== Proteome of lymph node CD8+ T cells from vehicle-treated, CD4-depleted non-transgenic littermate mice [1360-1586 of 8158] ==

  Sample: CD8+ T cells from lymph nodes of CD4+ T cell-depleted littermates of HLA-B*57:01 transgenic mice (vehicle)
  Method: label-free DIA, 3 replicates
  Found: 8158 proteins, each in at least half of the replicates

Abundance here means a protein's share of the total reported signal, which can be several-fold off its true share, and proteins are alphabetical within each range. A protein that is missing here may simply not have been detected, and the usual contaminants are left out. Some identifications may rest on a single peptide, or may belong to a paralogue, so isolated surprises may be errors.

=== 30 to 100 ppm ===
  Aarsd1
  Aass
  Acot13
  Acp5
  Acy1
  Adprs
  Afg3l2
  Ago2
  Agpat3
  Aimp2
  Akap8
  Akap9
  Akr7a2
  Aldh6a1
  Ap2a1
  Ap3d1
  Apobec3
  Asrgl1
  Atg3
  Atl3
  Atp13a1
  Aup1
  Bckdhb
  Blmh
  Bpnt1
  Brix1
  Cab39
  Camk2d
  Capg
  Cbl
  Ccdc25
  Cd2bp2
  Cd47
  Cdk5rap3
  Chmp5
  Chordc1
  Cnih4
  Cops5
  Cops6
  Cpsf7
  Cpt1a
  Cpt2
  Csnk2a1
  Cstf1
  Cstf2
  Ctsw
  Cybc1
  Ddx18
  Ddx19a
  Ddx27
  Ddx6
  Def6
  Denr
  Derpc
  Dffb
  Dnajc9
  Dnmt1
  Dock11
  Dpm3
  Dync1li1
  Dynll1
  Edc4
  Eif3k
  Eif4g1
  Eif4g2
  Elob
  Emg1
  Ensa
  Exosc10
  Exosc5
  Fkbp5
  Fkbp8
  Flnb
  Fnbp1
  Gbp2
  Gdi1
  Get3
  Gmps
  Gnl3
  Gps1
  Gstt2
  Gvin1
  H2-K1
  Hdgfl2
  Hdhd5
  Hibch
  Hmbox1
  Hspa1b
  Iars2
  Imp3
  Inpp1
  Isyna1
  Kif5b
  Lamtor1
  Lamtor2
  Lancl1
  Limd1
  Lpxn
  Lsm8
  Ly9
  Lypla1
  Man1a1
  Manf
  Map2k1
  Map4
  Mbd2
  Metap1
  Mettl1
  Mpst
  Mrpl12
  Mrpl21
  Mrpl24
  Mrps28
  Mrps34
  Mrps5
  Mtif3
  Mtx1
  Mydgf
  Naa50
  Nampt
  Nckap1l
  Ncoa3
  Ncoa5
  Ndufb5
  Ndufs8
  Nfyc
  Nme3
  Nob1
  Nol10
  Nop2
  Npepl1
  Npepps
  Nt5e
  Nup35
  Nup58
  Nup85
  Nxt1
  Oard1
  Osgep
  Padi2
  Pbdc1
  Pcf11
  Pdk3
  Pdlim2
  Pdxdc1
  Pes1
  Pfdn6
  Pfkl
  Pold1
  Ppie
  Ppp1r18
  Prex1
  Prkacb
  Psmc2
  Pstpip1
  Ptges3
  Ptpn2
  Ptpn7
  Pycr3
  Rab14
  Rab8a
  Rad21
  Rbm27
  Rbm28
  Recql
  Rexo2
  Rfc3
  Ring1
  Ripor2
  Rnaseh2a
  Rnpep
  Rnps1
  Rpl37a
  Rpp30
  Rrp12
  Rrp9
  Rtn3
  Satb1
  Sec23ip
  Sell
  Senp7
  Sh3gl1
  Skap1
  Slc28a2
  Slirp
  Slx9
  Smarcd2
  Snrpc
  Snrpd1
  Snx1
  Snx9
  Sod2
  Spcs1
  Spcs2
  Srp54
  Stag2
  Stk26
  Stk38
  Surf1
  Surf4
  Synj2bp
  Tbl3
  Thumpd3
  Timm10
  Tmem167a
  Tnpo3
  Toe1
  Tpp1
  Trim56
  Trip12
  Trmt112
  Tsg101
  Tspo
  Ttc1
  Ubash3a
  Ube2d2
  Ubxn1
  Vps36
  Vrk3
  Vsir
  Wdr5
  Xrcc6
  Ybx1
  Ywhag
  Yy1
  Zmat2
  Znf148